Title: Target of Myb1 membrane trafficking protein (Tom1), Mus musculus (entries 1 to 200 of 400)

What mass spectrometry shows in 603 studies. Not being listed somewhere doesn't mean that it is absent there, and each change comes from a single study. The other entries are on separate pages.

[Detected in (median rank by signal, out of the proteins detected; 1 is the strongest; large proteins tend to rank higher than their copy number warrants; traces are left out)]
* plantaris muscle: rank 94 of 300 (1 study)
* olfactory bulb: rank 560 of 3600 (3 studies, 320 to 1900)
* pulmonary artery smooth muscle cells: rank 440 of 2200 (1 study)
* intestinal crypts: rank 770 of 4100 (1 study)
* round spermatids: rank 950 of 6100 (2 studies, 730 to 1200)
* soleus muscle: rank 830 of 4500 (6 studies, 640 to 950)
* mast cells: rank 1000 of 6600 (1 study)
* femur: rank 1000 of 6200 (1 study)
* bone marrow monocytes: rank 850 of 4100 (1 study)
* forearm bone: rank 1100 of 6400 (1 study)
* glomeruli: rank 1400 of 9700 (1 study)
* granulosa cells: rank 800 of 3200 (1 study)
* pelvis: rank 1200 of 6100 (1 study)
* rectus femoris muscle: rank 770 of 2700 (1 study)
* left ventricle: rank 1000 of 4600 (5 studies, 990 to 1400)
* nucleus accumbens: rank 1100 of 5400 (1 study)
* pluripotent stem cells: rank 1300 of 7000 (1 study)
* saliva: rank 820 of 2700 (1 study)
* right ventricle: rank 1100 of 4600 (3 studies, 1100 to 1300)
* pancreatic islets: rank 1300 of 7200 (4 studies, 950 to 1600)
* renal proximal tubule cells: rank 720 of 2000 (1 study)
* GT1-7 cells: rank 980 of 3700 (1 study)
* macrophages: rank 1200 of 5500 (2 studies, 830 to 1600)
* paw skin: rank 1400 of 6900 (2 studies, 1100 to 1600)
* heart left ventricle: rank 940 of 3200 (6 studies, 400 to 2900)
* AML cells: rank 1300 of 5600 (1 study)
* orthotopic ovarian tumor: rank 530 of 930 (1 study)
* podocytes: rank 1300 of 5500 (2 studies, 1100 to 1500)
* heart infarct border zone: rank 970 of 2900 (1 study)
* glomerulus: rank 1300 of 5100 (4 studies, 900 to 2100)
* Hoxb8-derived macrophages: rank 1200 of 4300 (1 study)
* Hepa 1-6 cells: rank 1600 of 7800 (1 study)
* lens: rank 1000 of 3100 (2 studies, 960 to 1100)
* sperm: rank 1200 of 4200 (3 studies, 730 to 1600)
* bone marrow inflammatory monocytes: rank 1600 of 6700 (1 study)
* 3T3-L1 adipocytes: rank 1000 of 3000 (1 study)
* thalamus: rank 1800 of 8800 (1 study)
* blastocyst: rank 1300 of 4400 (3 studies, 1100 to 2600)
* Purkinje cells: rank 980 of 2600 (1 study)
* hypothalamus: rank 1500 of 6000 (7 studies, 1100 to 2400)
* gastrocnemius muscle: rank 1100 of 3400 (5 studies, 730 to 1400)
* retinal progenitor cells: rank 1400 of 4700 (1 study)
* heart: rank 1200 of 3500 (34 studies, middle half 830 to 1400)
* aorta: rank 1300 of 4400 (3 studies, 980 to 2800)
* iKras PDAC cells: rank 1500 of 5100 (1 study)
* alveolar macrophages: rank 1300 of 4000 (1 study)
* cultured microglia: rank 1700 of 7000 (1 study)
* oocytes: rank 1300 of 3900 (2 studies, 1100 to 1500)
* skin: rank 1500 of 5500 (2 studies, 1400 to 1700)
* kidney glomerulus: rank 2000 of 8800 (1 study)
* bone marrow-derived macrophages (Mus musculus with Mycobacterium avium): rank 970 of 2100 (1 study)
* muscle: rank 1200 of 3500 (2 studies, 1200 to 1300)
* cerebral microvessels: rank 1000 of 2300 (1 study)
* astrocytes: rank 1700 of 6800 (2 studies, 1700 to 1800)
* mixed forebrain culture: rank 1200 of 3300 (1 study)
* Hoxb8-derived neutrophils: rank 1300 of 3900 (1 study)
* lens fiber cells: rank 1000 of 2300 (1 study)
* microglia: rank 1700 of 6000 (9 studies, middle half 1600 to 3000)
* dentate gyrus: rank 1300 of 3800 (2 studies, 1300 to 1400)
* calvaria: rank 1500 of 4600 (1 study)
* diaphragm: rank 1700 of 6100 (1 study)
* BV-2 cells: rank 1700 of 6000 (5 studies, 1200 to 2800)
* C2C12 cells: rank 1800 of 6100 (2 studies, 1600 to 1900)
* bone marrow neutrophils: rank 1400 of 4000 (3 studies, 970 to 1700)
* epididymal white adipose tissue: rank 1700 of 5500 (4 studies, 1600 to 1800)
* distal colon: rank 1800 of 6000 (1 study)
* striatum: rank 1700 of 5400 (8 studies, middle half 1300 to 2000)
* sciatic nerve: rank 1700 of 5500 (6 studies, 800 to 2000)
* frontal cortex: rank 1700 of 5400 (2 studies, 1500 to 1900)
* liver-recruited macrophages: rank 1600 of 4600 (1 study)
* lung neutrophils: rank 1500 of 4000 (2 studies, 980 to 2000)
* midbrain: rank 1700 of 5100 (1 study)
* testis: rank 1800 of 5900 (7 studies, 1500 to 3000)
* dorsal root ganglion: rank 2200 of 8800 (2 studies, 2200 to 2300)
* peripheral nerve: rank 1300 of 2900 (1 study)
* quadriceps muscle: rank 1600 of 4700 (2 studies)
* hippocampal neurons: rank 2000 of 7300 (2 studies, 1800 to 2300)
* skeletal muscle: rank 1400 of 3500 (12 studies, middle half 1100 to 1500)
* bone marrow-derived macrophages: rank 1400 of 3600 (13 studies, middle half 1000 to 1700)
* cerebellum: rank 1800 of 5500 (9 studies, middle half 1500 to 2200)
* lung tumor: rank 1700 of 5000 (2 studies, 1400 to 2100)
* C2C12 myotubes: rank 1500 of 3700 (4 studies, 720 to 1900)
* medial prefrontal cortex: rank 1200 of 2400 (1 study)
* mini-oocytes: rank 1900 of 6000 (1 study)
* monocytic MDSCs: rank 1100 of 1900 (1 study)
* bone marrow: rank 2000 of 6200 (3 studies, 1600 to 2300)
* subcutaneous white adipose tissue: rank 2000 of 6100 (3 studies, 1400 to 2000)
* intestine: rank 2200 of 7600 (3 studies, 1100 to 2500)
* activated B cells: rank 2200 of 7800 (2 studies, 1600 to 2800)
* sublingual gland: rank 1600 of 3900 (1 study)
* proximal colon: rank 2000 of 5900 (1 study)
* corpus callosum: rank 1800 of 5100 (2 studies)
* brain: rank 1800 of 4700 (42 studies, middle half 1400 to 2200)
* preosteoclasts: rank 1900 of 5600 (1 study)
* cardiac outflow tract: rank 2100 of 6200 (1 study)
* triceps brachii muscle: rank 1200 of 2000 (1 study)
* gonadal white adipocytes: rank 2300 of 7600 (1 study)
* immortalized bone marrow-derived macrophages: rank 1800 of 4400 (5 studies, 1500 to 3200)
* MutuDC cells: rank 2100 of 6400 (1 study)
* colon epithelium (Mus musculus with Citrobacter rodentium): rank 2100 of 6300 (1 study)
* cecum: rank 1800 of 4200 (1 study)
* Neuro-2a cells: rank 2200 of 6900 (3 studies, 2200 to 3900)
* adipose tissue: rank 2200 of 6500 (1 study)
* pancreas: rank 2300 of 7400 (2 studies, 2000 to 2700)
* embryonic fibroblasts: rank 2200 of 6400 (19 studies, middle half 1800 to 3200)
* osteoclasts: rank 1600 of 3400 (1 study)
* cortical cultures: rank 1800 of 4200 (1 study)
* gonadal adipose tissue: rank 2200 of 6400 (1 study)
* submandibular gland: rank 1700 of 3900 (1 study)
* induced regulatory T cells: rank 1700 of 3800 (1 study)
* hippocampus: rank 1900 of 4500 (35 studies, middle half 1800 to 2300)
* peritoneal macrophages: rank 2300 of 6800 (1 study)
* lymph node fibroblastic reticular cells: rank 1500 of 2800 (1 study)
* cardiomyocytes: rank 2100 of 5500 (3 studies, 760 to 2400)
* lung: rank 2100 of 5800 (17 studies, middle half 1800 to 2600)
* spinal cord stem cell cultures: rank 2500 of 7700 (1 study)
* cortex: rank 2100 of 5400 (2 studies, 2000 to 2200)
* cerebral cortex: rank 2000 of 4800 (14 studies, middle half 1700 to 2400)
* cortical neurons (Mus musculus with West Nile virus): rank 2000 of 4800 (1 study)
* spermatogonia: rank 2400 of 7300 (1 study)
* peritoneal exudate cells: rank 2000 of 4700 (1 study)
* kidney tubules: rank 2200 of 6100 (2 studies, 1900 to 2600)
* large intestine: rank 2500 of 7300 (1 study)
* immortalized macrophages: rank 2100 of 4900 (1 study)
* primary myoblasts: rank 2100 of 5000 (2 studies, 1400 to 2900)
* forebrain: rank 2000 of 4700 (2 studies, 1000 to 3100)
* reprogrammed hepatocytes: rank 1800 of 3800 (1 study)
* colon: rank 2100 of 4800 (7 studies, 1300 to 3100)
* kidney abscess (Mus musculus with Staphylococcus aureus): rank 1400 of 2100 (1 study)
* blood progenitor cells: rank 2700 of 8300 (1 study)
* stomach: rank 2600 of 7700 (3 studies, 2100 to 2800)
* B16 cells: rank 2300 of 5600 (1 study)
* LM3 cells: rank 2300 of 5800 (1 study)
* tibialis anterior muscle: rank 1300 of 2000 (3 studies, 930 to 1700)
* mIMCD-3 cells: rank 2200 of 5100 (2 studies, 1500 to 2900)
* hepatocytes: rank 2500 of 6600 (3 studies, 720 to 4000)
* spleen: rank 2600 of 7000 (10 studies, middle half 2200 to 3200)
* cortical cultures (Mus musculus with Human alphaherpesvirus 1): rank 2000 of 4100 (1 study)
* hematopoietic progenitor cells: rank 2600 of 6600 (1 study)
* peritoneal mast cells: rank 2200 of 4700 (1 study)
* spinal cord: rank 1900 of 3500 (3 studies, 1100 to 2100)
* E0771 cells: rank 2500 of 6000 (1 study)
* thoracic aorta: rank 2900 of 7900 (1 study)
* synovial fluid cells: rank 1800 of 3100 (1 study)
* T cells: rank 2800 of 7400 (1 study)
* retina: rank 2200 of 4600 (8 studies, middle half 1500 to 2600)
* liver endothelial cells: rank 2100 of 4100 (1 study)
* spermatocytes: rank 2800 of 7000 (1 study)
* pancreatic cancer cells: rank 2800 of 7100 (1 study)
* NCU10K cells: rank 2000 of 3600 (1 study)
* muscle stem cells: rank 2800 of 6900 (1 study)
* liver: rank 2500 of 5300 (63 studies, middle half 2100 to 2900)
* forepaw: rank 2000 of 3500 (1 study)
* embryonic stem cells: rank 2400 of 5000 (24 studies, middle half 2100 to 2600)
* visceral adipose tissue: rank 3200 of 8700 (1 study)
* subcutaneous adipose tissue: rank 3200 of 8700 (1 study)
* RAW264.7 cells: rank 2500 of 5300 (3 studies, 1100 to 3200)
* Y1 cells: rank 2000 of 3400 (1 study)
* kidney: rank 2700 of 5800 (16 studies, middle half 2300 to 3100)
* IMG microglial cells: rank 3100 of 7700 (2 studies, 3000 to 3200)
* leukemia stem cells: rank 2800 of 6100 (2 studies, 1100 to 4400)
* brown adipose tissue: rank 2600 of 5300 (6 studies, 2100 to 3400)
* pericytes: rank 2500 of 5000 (1 study)
* lineage-negative bone marrow cells: rank 2300 of 4000 (1 study)
* ventral tegmental area: rank 2000 of 3200 (1 study)
* prefrontal cortex: rank 2700 of 5600 (4 studies, 1100 to 2900)
* ileum: rank 2800 of 6100 (1 study)
* fibroblasts: rank 2900 of 6400 (2 studies, 2600 to 3200)
* neural stem cells: rank 2200 of 3700 (4 studies, 750 to 3500)
* embryo: rank 2800 of 5700 (1 study)
* brain endothelial cells: rank 2700 of 5500 (3 studies, 2500 to 2800)
* CGR8 cells: rank 2900 of 6000 (1 study)
* colon epithelial cells: rank 2800 of 5800 (4 studies, 2100 to 2800)
* pancreatic epithelial cells: rank 2700 of 5400 (1 study)
* cortical neurons: rank 2700 of 5500 (7 studies, 2100 to 4100)
* hematopoietic stem cells: rank 2600 of 5100 (2 studies, 990 to 4300)
* gastruloids: rank 2600 of 5000 (1 study)
* J774A.1 cells: rank 2900 of 5900 (1 study)
* alveolar type 2 cells: rank 2300 of 3700 (1 study)
* bone marrow-derived dendritic cells: rank 2200 of 3200 (1 study)
* spinal cord macrophages: rank 3500 of 8400 (1 study)
* small cell lung cancer cells: rank 2900 of 5700 (1 study)
* naive CD4+ T cells: rank 2500 of 4200 (2 studies, 2000 to 3100)
* back skin: rank 2300 of 3600 (1 study)
* calvarial osteoblasts: rank 2700 of 4800 (1 study)
* Ba/F3 cells: rank 2800 of 5300 (2 studies, 2500 to 3200)
* NIH-3T3 cells: rank 2800 of 5300 (6 studies, 1400 to 3600)
* Th2 cells: rank 3300 of 7100 (1 study)
* Pfa1 cells: rank 2500 of 4100 (1 study)
* cortico-hippocampal neurons: rank 2400 of 3800 (1 study)
* Th17 cells: rank 3100 of 6000 (1 study)
* BMA3.1A7 cells: rank 3000 of 5500 (1 study)
* hippocampal CA pyramidal cell layer: rank 2500 of 3800 (1 study)
* neocortex: rank 2900 of 5100 (1 study)
* lung fibroblasts: rank 3400 of 7100 (1 study)
* intestinal epithelial cells: rank 3500 of 7300 (1 study)
* Hoxb8 progenitor cells: rank 2800 of 4800 (1 study)
* cultured hippocampal neurons: rank 2700 of 4400 (1 study)
* bEnd.3 cells: rank 3000 of 5300 (2 studies)
* blood basophils: rank 2500 of 3700 (1 study)